Danio rerio Nucleobindin-1 (nucb1)

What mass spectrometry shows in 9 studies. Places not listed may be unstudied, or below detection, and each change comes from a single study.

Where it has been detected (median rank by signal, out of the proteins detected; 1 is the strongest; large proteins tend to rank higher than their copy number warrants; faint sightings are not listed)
- larval trunk [no. 1100 of 5700 (1 study)]
- PAC2 cells [no. 1600 of 6400 (1 study)]
- sperm [no. 1400 of 4700 (1 study)]
- atrium [no. 2000 of 5300 (1 study)]
- endothelial cells [no. 1300 of 2000 (1 study)]
- ventricle [no. 2100 of 5000 (1 study)]
- liver [no. 2100 of 5200 (1 study)]
- eye [no. 1800 of 2700 (1 study)]
- larva [no. 3100 of 6000 (1 study)]
- embryo [no. 4400 of 7700 (1 study)]